## htt – Huntingtin in Danio rerio

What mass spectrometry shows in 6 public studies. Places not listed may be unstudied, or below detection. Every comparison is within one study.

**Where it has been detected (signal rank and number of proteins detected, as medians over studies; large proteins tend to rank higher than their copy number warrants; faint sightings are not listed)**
sperm; #970 of 4700 (1 study)
embryo; #2400 of 7700 (1 study)
larval trunk; #2500 of 5700 (1 study)
liver; #2400 of 5200 (1 study)
larva; #3100 of 6000 (1 study)
PAC2 cells; #4000 of 6400 (1 study)